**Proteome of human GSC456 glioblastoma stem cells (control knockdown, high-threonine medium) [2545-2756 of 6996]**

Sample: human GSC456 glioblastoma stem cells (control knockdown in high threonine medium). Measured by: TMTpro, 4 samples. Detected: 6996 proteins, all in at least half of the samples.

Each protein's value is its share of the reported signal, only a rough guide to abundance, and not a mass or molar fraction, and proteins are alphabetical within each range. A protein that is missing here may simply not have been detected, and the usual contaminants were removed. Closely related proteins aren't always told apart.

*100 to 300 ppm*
  A0A1W2PRB8 (Cofactor required for Sp1 transcriptional activation subunit 6)
  ABCB8
  ABHD14B
  ABI2
  AGL
  AGPAT4
  ANKLE2
  APC
  ARF3
  ARRB2
  ASCC2
  ASF1A
  ATF7IP
  ATP2C1
  ATP5F1D
  ATP5F1E
  ATRX
  BAZ1B
  BCHE
  BCL10
  BLOC1S1
  BPHL
  BPTF
  BRCC3
  CALB1
  CCDC134
  CCDC51
  CCNK
  CDC16
  CDIPT
  CETN2
  CFAP36
  CFL2
  COG3
  COPE
  COPZ1
  CTSB
  CWC22
  CXADR
  DAZAP1
  DDAH2
  DHODH
  DNAJA3
  DNAJC5
  DOCK11
  DRG1
  EARS2
  EHD4
  EIF2AK2
  ELMOD2
  EMC2
  F5H5P2 (2-oxoisovalerate dehydrogenase subunit alpha)
  FAM177A1
  FAM91A1
  GAS7
  GATB
  GBP1
  GCFC2
  GMPPB
  GNB2
  GNPAT
  GPATCH8
  GPM6A
  GPRIN1
  GPX4
  GSPT1
  GSTT1
  HAUS8
  HSF1
  IAH1
  IFIT2
  IFIT3
  IGBP1
  INTS7
  IRGQ
  KLC2
  KLHL4
  LACTB2
  LAMA5
  LEMD2
  LRRFIP2
  MAN1B1
  MAOB
  MAP3K7
  MFN1
  MFN2
  MGST3
  MORC2
  MOSPD2
  MRPL43
  MRPL47
  MRPS2
  NAA35
  NAGLU
  NCBP2
  NDRG1
  NDUFB5
  NENF
  NOC3L
  NRAS
  NUBP1
  NUDT10
  NUP62
  OSBPL6
  OTUD6B
  OTUD7B
  PABPN1
  PAF1
  PAFAH1B3
  PALM2AKAP2
  PATL1
  PELP1
  PHKA1
  PIGT
  PIN1
  PLBD2
  PNPO
  POLE
  POLR3F
  POLRMT
  PPP1R18
  PPP4R1
  PRKAR2A
  PSMB4
  PSME4
  PTGFRN
  PTP4A1
  PTPN2
  PTPRA
  PUS1
  PYM1
  RAB32
  RALA
  RALGAPB
  RBM39
  RCC1
  RDH13
  RHOT1
  RMDN3
  RPA2
  RPF2
  RPL22
  RPL27A
  RPS23
  RPTOR
  SAP18
  SARS2
  SCAMP1
  SCAMP4
  SCO2
  SLC4A2
  SMAD4
  SMG6
  SMNDC1
  SNCG
  SNRPD3
  SNX18
  SNX8
  SRSF11
  STAMBP
  STBD1
  STIM1
  STX4
  SUCLG1
  SUMO1
  SUOX
  TAMM41
  TBK1
  TGFB1I1
  TIMM13
  TIMM8B
  TKFC
  TMCO1
  TMEM214
  TPPP3
  UBLCP1
  UBTF
  UCKL1
  UHRF1
  UNG
  USP13
  VAT1
  WDR3
  WDR4
  XXYLT1
  YY1
  ZFYVE1
  ZMAT2

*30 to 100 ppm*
  ACSF2
  ADO
  APIP
  ATP11C
  CACTIN
  CARS2
  CCNH
  COQ5
  COX6C
  CTR9
  DDX27
  LONP2
  MAP3K4
  MAPRE2
  NDUFS4
  PCDH17
  PRKRA
  RBMXL1
  RPL7L1
  SEL1L
  SNAP23
  SNX12
  SOX9
  TMED8